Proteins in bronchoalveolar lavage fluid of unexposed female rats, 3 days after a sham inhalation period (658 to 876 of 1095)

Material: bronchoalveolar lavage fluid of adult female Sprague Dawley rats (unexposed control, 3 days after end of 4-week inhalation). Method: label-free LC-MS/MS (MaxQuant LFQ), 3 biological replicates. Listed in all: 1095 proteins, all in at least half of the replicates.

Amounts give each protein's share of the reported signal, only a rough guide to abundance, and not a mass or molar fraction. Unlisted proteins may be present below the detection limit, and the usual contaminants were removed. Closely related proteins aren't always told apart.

rank,gene,accession,share (ppm)
658,Psmc2,Q63347,43
659,Crip1,P63255,42
660,Arf4,P61751,42
661,Rpl19,P84100,42
662,Pcbd2,M0RCX0,42
663,Hars1,Q4QQV4,42
664,Pafah1b1,P63004,42
665,M0RAZ1,M0RAZ1,42
666,Ivd,P12007,42
667,Spata18,Q6AYL6,42
668,Diablol1,D4A7Z5,42
669,Fkbp4,Q9QVC8,42
670,Olfml2a,D3ZMR0,41
671,Cs,Q8VHF5,41
672,Gpc4,Q642B0,41
673,Ppic,Q6AYQ9,41
674,Otub1,B2RYG6,41
675,Ehd2,Q4V8H8,41
676,S100a9,P50116,40
677,Rps26,P62856,40
678,Acyp1,D4A6X4,40
679,Ctsz,Q9R1T3,40
680,Ugp2,Q4V8I9,40
681,Albfm1,F7FAY5,40
682,Rbp4,P04916,40
683,Hnrnpl,F1LQ48,39
684,Iah1,Q711G3,39
685,Gfus,G3V762,39
686,Pa2g4,Q6AYD3,39
687,Ube2m,D3ZNQ6,38
688,Apoa2,P04638,38
689,Sub1,Q63396,38
690,Pfdn1,D3ZX38,38
691,Acy1a,Q6AYS7,38
692,App,P08592,38
693,Atp6v1b2,P62815,38
694,Pfkl,P30835,38
695,Tgm2,Q9WVJ6,37
696,A1bgl1,F1LYQ4,37
697,Plod3,Q5U367,37
698,Sec31a,Q9Z2Q1,37
699,Igkvl7,F1M3Y4,37
700,Susd2,D3ZEV8,37
701,F1M279,F1M279,37
702,Qdpr,P11348,37
703,Rpl5,P09895,37
704,C4a,Q6MG90,37
705,Man2b1,Q6P762,37
706,Csf1r,D4ACA7,36
707,M0R6R6,M0R6R6,36
708,Cbr3,B2GV72,36
709,Mycbp,D4A7F2,36
710,Capsl,D4A6W9,36
711,Caprin1,Q5M9G3,35
712,Igf2r,G3V824,35
713,Anp32e,Q5XIE0,35
714,Psma1,P18420,35
715,Vps29,B2RZ78,35
716,Pglyrp2,M0R485,35
717,Pgm3,D3ZFX4,35
718,Dnm2/Dnm3,P39052,34
719,ENSRNOG00000062976,F1LYU3,34
720,Dnaaf1,Q6AYH9,34
721,Apcs,P23680,34
722,Wars1,Q6P7B0,34
723,Tpd52,F1MAB9,34
724,Hnrnph1/Hnrnph2,Q8VHV7,34
725,Slc44a4,Q6MG71,34
726,Xdh,P22985,34
727,Gstm7,P08009,34
728,Usp5,D3ZVQ0,34
729,Psmb6,P28073,33
730,Igfbp7,F1M9B2,33
731,Tuba4a,Q5XIF6,33
732,Kif5b,Q2PQA9,33
733,Rpl11,P62914,33
734,Eif4ebp2,Q497A9,33
735,Slc3a2,Q794F9,33
736,Vat1,Q3MIE4,33
737,Tars1,Q5XHY5,33
738,Rpl22,P47198,32
739,Bmp3,P49002,32
740,Arl3,P37996,32
741,Aldh6a1,Q02253,32
742,Manba,Q4FZV0,32
743,Erp44,Q5VLR5,32
744,Ppp1ca,P62138,32
745,Cdc42,Q8CFN2,32
746,RT1-Da,Q6MG98,32
747,Pmm2,B5DF46,32
748,Coro1b,O89046,32
749,Rpl15,P61314,31
750,Etfb,Q68FU3,31
751,Manf,P0C5H9,31
752,Col12a1,F1LQC3,31
753,Bpnt1,Q9Z1N4,31
754,Lypla1,P70470,31
755,Adam8,D3ZB52,31
756,Ide,P35559,31
757,Abracl,D3ZSL2,31
758,Basp1,Q05175,31
759,Avil,Q9WU06,31
760,Psmb1,P18421,31
761,Map4,Q5M7W5,31
762,Rps23,P62268,30
763,Nucb2,Q9JI85,30
764,Rbbp7,Q71UF4,30
765,Nars1,F1LPV0,30
766,Psmb9,P28077,30
767,Hnrnpab,Q9QX80,30
768,Dnajb6,Q6AYU3,30
769,Copb1,P23514,30
770,Uso1,P41542,30
771,Clic5,Q9EPT8,30
772,Man2a1,P28494,30
773,Eif3c,B5DFC8,30
774,Cab39,D3ZJ77,30
775,Twf1,Q5RJR2,30
776,Mapre1,Q66HR2,29
777,Ehd1,Q641Z6,29
778,Hnrnpd,Q9JJ54,29
779,Rps11,P62282,29
780,Snd1,Q66X93,29
781,Pdcd10,Q6NX65,29
782,Pabpn1,G3V7Z8,29
783,Ptprf,Q64604,29
784,Adss,D4AEP0,29
785,Glb1,D3ZUM4,29
786,Cast,P27321,29
787,Cyb5r2,Q6AY12,29
788,Copz1,D4A8T3,28
789,Copg1,Q4AEF8,28
790,Itgal,F1LP44,28
791,Gclc,P19468,28
792,Ipo5,D4A781,28
793,Rps28,P62859,28
794,Met,P97523,28
795,Mars1,D3Z941,27
796,Wdr54,D3ZX63,27
797,Oscp1,Q4QQS3,27
798,Tomm34,Q3KRD5,27
799,Lxn,Q64361,27
800,U2af2,F2Z3T9,27
801,Atp6v1a,D4A133,27
802,Oplah,P97608,27
803,Cnpy2,A0JN30,27
804,Rpl12,P23358,27
805,Dab2,O88797,27
806,Gspt1,Q6AYD5,27
807,Ephx1,P07687,27
808,Prnp,P13852,27
809,Cmas,P69060,27
810,Itgb2,F7F4S8,26
811,Rbbp9,O88350,26
812,Eci1,P23965,26
813,Igkvl11,F1LUS1,26
814,Tubb2a,P85108,26
815,Chmp4b,M0RCH6,26
816,Prkaca/Prkacb,P27791,26
817,Npepl1,D4A3E2,26
818,Txnl1,Q920J4,26
819,Clic6,Q811Q2,26
820,Ptprm,F1LPJ1,26
821,Septin9,Q9QZR6,26
822,Mob1a,Q3T1J9,26
823,Suclg1,P13086,26
824,Rps13,P62278,25
825,Hyou1,Q63617,25
826,Papss1,F1LX70,25
827,Add3,Q62847,25
828,Cd47,P97829,25
829,Cndp1,Q66HG3,25
830,Dynlrb1,P62628,25
831,Ifi47,E9PU10,25
832,Naprt,Q6XQN1,25
833,Pros1,P53813,25
834,Rpl4,P50878,25
835,Rpl13a,P35427,25
836,Stat1,F1M9D6,24
837,Ecm1,Q62894,24
838,Ctbs,Q01460,24
839,Serpinb6,Q6P9U0,24
840,Adgrf5,Q9WVT0,24
841,Mtap,Q7TP15,24
842,Scpep1,Q920A6,24
843,Rbm8a,Q27W01,24
844,S100a8,P50115,24
845,C8g,D3ZPI8,24
846,Swap70,D3ZRE7,24
847,Plaa,P54319,24
848,Psmc3,Q63569,24
849,Rtcb,Q6AYT3,23
850,Cadm1,Q6AYP5,23
851,Psmc6,G3V6W6,23
852,Ptgr2,Q5BK81,23
853,Psmd7,D4AEH3,23
854,Timp2,P30121,23
855,Gnpda1,M0RCH5,23
856,Mpst,P97532,23
857,Eif3b,Q4G061,23
858,Gnai2/Gnai1,P04897,23
859,Lgi1,Q8K4Y5,23
860,Itpa,D3ZW55,23
861,LOC297568,G3V9J1,23
862,Sh3bgrl3,B2RZ27,23
863,Glrx3,Q9JLZ1,23
864,Rsph1,Q5XFW9,22
865,Pfas,D4AB17,22
866,Acaa2,P13437,22
867,Fubp1,Q32PX7,22
868,Naaa,Q5KTC7,22
869,Farsb,Q68FT7,22
870,Klkb1,P14272,22
871,Ppp1r7,Q5HZV9,22
872,Naca,B2RYX0,22
873,Rars1,P40329,22
874,Snx2,B2RYP4,22
875,Mb,Q9QZ76,21
876,Naxd,D4AAT7,21